**OsJ_32091 (Uncharacterized protein), Oryza sativa [B9G6I8]**

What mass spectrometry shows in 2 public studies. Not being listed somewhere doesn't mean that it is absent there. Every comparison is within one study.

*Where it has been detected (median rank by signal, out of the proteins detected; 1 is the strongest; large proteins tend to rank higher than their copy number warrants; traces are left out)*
leaf [rank 5100 of 7700 (2 studies, 5100 to 5200)]

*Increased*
150 mM NaCl (12 h) vs untreated — leaves of two-week-old hydroponically grown rice plants — 6.5x (n=3)

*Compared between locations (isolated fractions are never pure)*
seed vs leaf — Oryza sativa — 34x higher (n=3)